Vitis vinifera Aquaporin (PIP2-1) [Q5PXH0]

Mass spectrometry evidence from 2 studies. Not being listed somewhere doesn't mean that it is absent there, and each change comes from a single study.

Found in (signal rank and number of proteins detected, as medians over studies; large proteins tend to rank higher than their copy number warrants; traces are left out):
- leaf petiole	rank 240 of 3900 (1 study)
- leaf petiole (Vitis vinifera with Grapevine red blotch virus)	rank 250 of 4000 (1 study)
- young leaf (Vitis vinifera with Grapevine red blotch virus)	rank 200 of 2400 (1 study)
- young leaf	rank 200 of 2400 (1 study)
- berry mesocarp	rank 320 of 1400 (1 study)
- leaf (Vitis vinifera with Grapevine red blotch virus)	rank 530 of 3000 (1 study)
- leaf	rank 710 of 2900 (1 study)

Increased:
- veraison vs pre-veraison — berry mesocarp of Niagara Rosada grapevine — 3.9x (n=3)
- post-veraison vs pre-veraison — berry mesocarp of Niagara Rosada grapevine — 4.9x (n=3)